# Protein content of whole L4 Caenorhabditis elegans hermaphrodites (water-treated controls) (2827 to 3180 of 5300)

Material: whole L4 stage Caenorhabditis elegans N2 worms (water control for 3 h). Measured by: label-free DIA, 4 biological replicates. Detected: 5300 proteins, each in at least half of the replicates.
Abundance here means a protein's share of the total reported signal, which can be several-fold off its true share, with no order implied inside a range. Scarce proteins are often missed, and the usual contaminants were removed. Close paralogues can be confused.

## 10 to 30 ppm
Gene or accession	Name
AC3.7	Putative UDP-glucuronosyltransferase ugt-1
acl-1	Putative 1-acyl-sn-glycerol-3-phosphate acyltransferase acl-1
acl-6	Probable glycerol-3-phosphate acyltransferase, mitochondrial
acsd-1	2-amino-3-carboxymuconate-6-semialdehyde decarboxylase
algn-9	Alpha-1,2-mannosyltransferase algn-9
asd-2	RNA-binding protein asd-2
B0286.4a	NOT2_3_5 domain-containing protein
B0310.1	Uncharacterized protein B0310.1
B0464.6	Uncharacterized protein B0464.6
bub-3	Mitotic checkpoint protein bub-3
bud-13	BUD13 homolog
C02C6.3a	LRRCT domain-containing protein
C03F11.3	Uncharacterized protein C03F11.3
C05E11.5	Ammonium transporter
C06C3.1a	ANK_REP_REGION domain-containing protein
C07E3.3a	
C08B6.3a	Glycosyltransferase family 92 protein
C09H5.2a	Cation_ATPase_N domain-containing protein
C10H11.8a	WD_REPEATS_REGION domain-containing protein
C15C6.4	Ribonuclease P protein subunit p29
C15C8.4	Alpha-2-MRAP_C domain-containing protein
C16A3.6	Protein MAK16 homolog
C23G10.6	UDP-glucuronosyltransferase
C23H3.9b	Lactamase_B domain-containing protein
C24A11.9	
C24G6.8	Probable peptidyl-tRNA hydrolase 2
C25D7.10	
C25H3.14	4HBT domain-containing protein
C27F2.5	Vacuolar-sorting protein SNF8
C28C12.4	DUF148 domain-containing protein
C30F12.2	
C33A12.3a	
C33A12.6a	UDP-glucuronosyltransferase
C33F10.12	
C33F10.14	Semialdhyde_dh domain-containing protein
C33H5.10	
C33H5.11a	
C33H5.7	WD_REPEATS_REGION domain-containing protein
C34F6.7	
C34G6.2	
C34H4.2	
C36E6.1b	
C38H2.2	Glycoprotein-N-acetylgalactosamine 3-beta-galactosyltransferase 1
C44B7.2a	
C44E4.1a	UBR-type domain-containing protein
C45G7.5	
C47E12.2	
C48E7.2	RNA polymerase III subunit C3
C49A9.6	
C49H3.10a	Exportin-T
C49H3.5a	
C50F7.10	
C52D10.3b	DUF4140 domain-containing protein
C53B4.3	MFS domain-containing protein
C53H9.3	
C54G10.3b	
C55B7.5	
cdc-48.3	ATPase family protein 2 homolog
cdk-12	Cyclin-dependent kinase 12
cdk-9	Probable cyclin-dependent kinase 9
ced-2	Cell death abnormality protein 2
ceh-44	Protein CASP
cerk-1	Ceramide kinase 1
clp-4	Calpain clp-4
cogc-2	Conserved oligomeric Golgi complex subunit 2
cogc-8	Conserved oligomeric Golgi complex subunit 8
col-79	Putative cuticle collagen 79
coq-4	Ubiquinone biosynthesis protein coq-4, mitochondrial
cpna-2	Copine family protein 2
crn-1	Flap endonuclease 1
cst-1	Serine/threonine-protein kinase cst-1
cwf-19L1	CWF19-like protein 1 homolog
cyn-2	Peptidyl-prolyl cis-trans isomerase 2
D1054.3a	SGS domain-containing protein
D2005.5	
D2096.2a	PRA1 family protein
dapk-1	Death-associated protein kinase dapk-1
dbr-1	Lariat debranching enzyme
dcaf-1	DDB1- and CUL4-associated factor homolog 1
dcap-1	mRNA-decapping enzyme 1
ddo-1	D-aspartate oxidase 1
dec-7	Defecation cycle abnormal dec-7
dnj-10	DnaJ homolog dnj-10
dph-1	2-(3-amino-3-carboxypropyl)histidine synthase subunit 1
dph-2	2-(3-amino-3-carboxypropyl)histidine synthase subunit 2
dpy-31	Zinc metalloproteinase dpy-31
E01A2.10	SGL domain-containing protein
E02H1.1	Probable dimethyladenosine transferase
eif-2Bgamma	Translation initiation factor eIF2B subunit gamma
enpp-1	Ectonucleotide pyrophosphatase/phosphodiesterase C27A7.1
erl-1	Erlin
exos-1	Exosome complex component CSL4 homolog
F07G6.10	
F08F3.4	Epimerase domain-containing protein
F08F3.7	Cytochrome P450 family
F08F8.7	Ribulose-phosphate 3-epimerase
F09C3.1	
F09D1.1	
F09E5.11	
F10B5.8	
F13D12.9	
F13E6.5	acidPPc domain-containing protein
F15D4.3	
F15E11.15	PUD1_2 domain-containing protein
F17C11.4a	
F18G5.2a	
F18H3.1	B30.2\/SPRY domain-containing protein
F21H7.5	Major sperm protein
F22G12.4a	
F23B2.13a	
F25G6.9	
F28D9.1	PWI domain-containing protein
F29C4.7a	
F30F8.9a	LETM1 domain-containing protein
F31D4.2	DUF89 domain-containing protein
F32A5.2a	ShKT domain-containing protein
F32A7.4	
F32D8.4	PIH1 domain-containing protein
F35A5.8a	BAR domain-containing protein
F36H2.3h	
F38E11.3	Amidohydro-rel domain-containing protein
F41E6.4a	SMK-1 domain-containing protein
F42G10.1	
F42G8.11	MARVEL domain-containing protein
F43G9.2a	LysM domain-containing protein
F45D11.14	
F45G2.2a	Myosin motor domain-containing protein
F46F11.1	Inositol hexakisphosphate and diphosphoinositol-pentakisphosphate kinase
F46F6.2a	
F46G10.5a	SSD domain-containing protein
F47B10.5	
F49D11.9a	GLTP domain-containing protein
F49E11.10a	SCP domain-containing protein
F52B5.3	
F52E1.13a	LysM domain-containing protein
F52G2.2a	RSD-2 domain-containing protein
F53E10.1	MOSC domain-containing protein
F53F8.5	SAM domain-containing protein
F54F2.9	Uncharacterized protein F54F2.9
F55B11.2	
F56B3.4a	RPAP1_N domain-containing protein
F56C11.2a	SSD domain-containing protein
F56G4.6	
F57B9.1	Putative pyridoxamine 5'-phosphate oxidase
F57B9.7a	
F57F5.1	Pept_C1 domain-containing protein
F58F9.3b	
F58H1.3	Enolase-phosphatase E1
F59A6.6a	Ribonuclease H1
fahd-1	Oxaloacetate tautomerase fahd-1, mitochondrial
fat-5	Delta(9)-fatty-acid desaturase fat-5
fcp-1	RNA polymerase II subunit A C-terminal domain phosphatase
fitm-2	Acyl-coenzyme A diphosphatase FITM2
gad-3	Probable aldehyde oxidase gad-3
gck-1	Germinal center kinase 1
gpa-12	Guanine nucleotide-binding protein alpha-12 subunit
grp-1	GTP exchange factor for ARFs 1
H20J04.4b	
H24K24.5a	Dimethylaniline monooxygenase
H26D21.2	DNA_MISMATCH_REPAIR_2 domain-containing protein
hpo-40	Hypersensitive to pore-forming toxin protein 40
hum-6	Unconventional myosin heavy chain 6
inx-17	Innexin-17
itr-1	Inositol 1,4,5-trisphosphate receptor itr-1
K02A11.1a	ANK_REP_REGION domain-containing protein
K02E10.4a	
K03B4.1	
K03E5.2a	
K05F1.3	Probable acyl-CoA dehydrogenase
K07A12.4a	Tr-type G domain-containing protein
K07C11.2	Protein kinase domain-containing protein
K07E1.1	Probable inactive acireductone dioxygenase 2
K07E8.3	OB domain-containing protein
K08F11.4a	Tyrosine--tRNA ligase
K09E9.2	
K09G1.1b	MARVEL domain-containing protein
K10D11.1	CUB_2 domain-containing protein
lipl-5	Lipase lipl-5
lnkn-1	Protein linkin
lnp-1	Endoplasmic reticulum junction formation protein lunapark-1
lonp-2	Lon protease homolog 2, peroxisomal
M03C11.4	Hat1_N domain-containing protein
M05B5.4	
M05D6.4	Beta-lactamase domain-containing protein
M28.6	Beta-lactamase domain-containing protein
M4.1a	FHA domain-containing protein
mca-1	Plasma membrane calcium-transporting ATPase mca-1
mics-1	Mitochondrial scaffolding protein 1
mif-3	MIF-like protein mif-3
mog-4	Probable pre-mRNA-splicing factor ATP-dependent RNA helicase mog-4
morc-1	ATPase morc-1
mrrf-1	Ribosome-recycling factor, mitochondrial
nape-2	N-acyl-phosphatidylethanolamine-hydrolyzing phospholipase D 2
ncbp-1	Nuclear cap-binding protein subunit 1
ndub-7	NADH dehydrogenase [ubiquinone] 1 beta subcomplex subunit 7
ndx-9	NAD-capped RNA hydrolase ndx-9
nemp-1	Nuclear envelope integral membrane protein
nrf-6	Nose resistant to fluoxetine protein 6
nstp-10	GDP-fucose transporter
nsun-4	5-cytosine rRNA methyltransferase nsun-4
nsun-5	26S rRNA (cytosine-C(5))-methyltransferase nsun-5
orai-1	Protein orai
pafo-1	RNA polymerase II-associated factor 1 homolog
pid-3	Protein pid-3
pigk-1	Putative GPI-anchor transamidase
pqn-59	Prion-like (glutamine/asparagine-rich) domain bearing protein pqn-59
prp-40	WW domain-containing protein ZK1098.1
ptr-18	Patched-related protein 18
pxl-1	Paxillin homolog 1
pxn-1	Peroxidasin homolog pxn-1
pxn-2	Peroxidasin homolog pxn-2
R01E6.3a	Alpha-carbonic anhydrase domain-containing protein
R05D7.4	AB hydrolase-1 domain-containing protein
R06C1.1	Histone deacetylase
R102.2	DUF4440 domain-containing protein
R10H10.6	Flavokinase domain-containing protein
R119.2	AMP_N domain-containing protein
R144.11	
R144.13	Polyketide_cyc domain-containing protein
R151.10	
R74.2	
rab-39	Ras-related protein rab-39
rha-1	ATP-dependent RNA helicase A
rheb-1	GTP-binding protein Rheb homolog 1
rig-3	Neuronal immunoglobulin domain-containing protein rig-3
rpb-9	DNA-directed RNA polymerase II subunit rpb-9
rsp-7	Probable splicing factor, arginine/serine-rich 7
sahd-1	Deoxynucleoside triphosphate triphosphohydrolase sahd-1
scc-3	Cohesin subunit scc-3
sec-16A.1	Protein transport protein sec-16A.1
sek-1	Dual specificity mitogen-activated protein kinase kinase sek-1
sip-1	Stress-induced protein 1
sluh-7	Pre-mRNA-splicing factor SLU7
smc-3	Structural maintenance of chromosomes protein 3
snf-3	Sodium- and chloride-dependent betaine transporter
snu-23	Putative zinc finger matrin-type protein snu-23
spk-1	Serine/threonine-protein kinase spk-1
syx-4	Putative syntaxin-4
T01D1.4	Probable inactive acireductone dioxygenase 1
T01H8.2	PALP domain-containing protein
T02H6.1b	WD_REPEATS_REGION domain-containing protein
T03F7.1	Transporter
T04B2.5	PNPLA domain-containing protein
T04F3.4	
T05A10.3	
T05E7.1	
T06A1.5	Glycosyltransferase family 92 protein
T06D8.10	
T06D8.9	
T07A9.10	
T10E9.3	
T12A2.15	C2 domain-containing protein
T13A10.10a	
T14G10.7	
T16G12.5	
T19A5.1	
T20G5.11	
T22B7.3	
T22H9.1a	
T22H9.3	Piwi-like protein
T23B12.4	
T23B3.2	
T24D1.4	Dol-P-Glc:Glc(2)Man(9)GlcNAc(2)-PP-Dol alpha-1,2-glucosyltransferase
T27A3.6	Molybdopterin synthase catalytic subunit
T27F6.5a	AA_TRNA_LIGASE_II domain-containing protein
T28C6.7a	
T28C6.8	
tag-124	Probable tRNA pseudouridine synthase tag-124
tag-250	Putative protein tag-250
tap-1	TGF-beta-activated kinase 1 and MAP3K7-binding protein 1
tlk-1	Serine/threonine-protein kinase tousled-like 1
tmem-135	Transmembrane protein 135 homolog
tni-1	Troponin I 1
ttr-2	Transthyretin-like protein 2
ugt-47	Putative UDP-glucuronosyltransferase ugt-47
unc-16	JNK-interacting protein
unc-64	Syntaxin-1A homolog
vit-1	Vitellogenin-1
W02G9.3	THUMP domain-containing protein
W02H5.8	
W03B1.4a	AA_TRNA_LIGASE_II domain-containing protein
W09C5.2	Septin-type G domain-containing protein
W09G10.4a	AP-3 complex subunit delta
wdfy-2	WD repeat and FYVE domain-containing protein 2
xnp-1	Transcriptional regulator ATRX homolog
Y105E8A.25a	DH domain-containing protein
Y105E8B.8c	Endoplasmic reticulum oxidoreductin-1
Y106G6H.1	
Y110A7A.15a	
Y111B2A.17	
Y111B2A.3	
Y116A8C.12	
Y12A6A.1	
Y17G7B.3	Lactamase_B domain-containing protein
Y17G9B.5	ECSIT_Cterm domain-containing protein
Y25C1A.7c	Yip1 domain-containing protein
Y32F6A.3	Poly(A) polymerase
Y37A1C.1c	
Y38F2AL.1	
Y38F2AR.3a	
Y38F2AR.7	AAA domain-containing protein
Y39A1A.22	
Y39B6A.34	COA8 family protein Y39B6A.34, mitochondrial
Y39E4B.3a	CX domain-containing protein
Y41D4B.16	
Y43D4A.5a	
Y44E3A.4	
Y46G5A.5	CDP-diacylglycerol--inositol 3-phosphatidyltransferase
Y47D9A.1a	NTP_transferase domain-containing protein
Y47G6A.23a	FSA_C domain-containing protein
Y47G6A.7b	TPT domain-containing protein
Y48A6B.13h	
Y48G1C.9	Sm domain-containing protein
Y48G9A.4	
Y49E10.16a	Lipase_3 domain-containing protein
Y49E10.21a	
Y50D4A.2a	
Y50E8A.4a	Septin-type G domain-containing protein
Y51H4A.7	Probable urocanate hydratase
Y52B11A.10	MI domain-containing protein
Y53C12A.3	Protein YIPF
Y53C12B.3a	Nanos-type domain-containing protein
Y53G8B.1	
Y54E10BR.3	RING-type domain-containing protein
Y54E2A.4a	SEC63 domain-containing protein
Y57A10A.13	
Y57G11C.12	
Y62E10A.13a	
Y62E10A.5a	DNA_binding_1 domain-containing protein
Y65B4A.8	CTP_transf_like domain-containing protein
Y67D8C.10b	Calcium-transporting ATPase
Y6B3A.1a	SEC7 domain-containing protein
Y71F9B.16a	J domain-containing protein
Y71G12B.15a	UBIQUITIN_CONJUGAT_2 domain-containing protein
Y71G12B.17	
Y71H2AM.20a	Serine\/threonine-protein phosphatase 2A activator
Y71H2B.2	RNA_GG_bind domain-containing protein
Y76A2A.2a	
Y77E11A.7a	
Y87G2A.2	
Y92H12A.4a	
Y92H12A.5a	DUF2428 domain-containing protein
ZC101.3	
ZC374.2	
ZC410.5a	
ZK1193.2a	VWFA domain-containing protein
ZK1248.3a	
ZK228.4a	
ZK270.1	SSD domain-containing protein
ZK546.2a	
ZK688.5	Uncharacterized protein ZK688.5
ZK742.3	Oxidored_FMN domain-containing protein
ZK856.10	
ZK856.9	HIT-type domain-containing protein